**Drosophila melanogaster Rho GTPase-activating protein Graf (Graf)**

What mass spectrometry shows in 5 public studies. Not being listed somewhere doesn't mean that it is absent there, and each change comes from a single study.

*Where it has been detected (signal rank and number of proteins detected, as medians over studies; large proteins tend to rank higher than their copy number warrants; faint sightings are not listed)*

- midgut; #1700 of 2400 (1 study)
- prepupa; #4500 of 6900 (1 study)

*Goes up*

- Fl(2)d knockdown vs lacZ control knockdown [Drosophila S2R+ cells]: 1.6× (n=4)

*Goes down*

- P. entomophila infection (16 h) vs uninfected [dissected guts of adult female Drosophila melanogaster]: 1.6× (n=5)

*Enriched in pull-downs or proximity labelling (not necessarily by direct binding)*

- formaldehyde crosslinked vs non-crosslinked [oligo-dT polyA+ RNA pull-downs from Drosophila S2 cells]: 8.6× (n=3)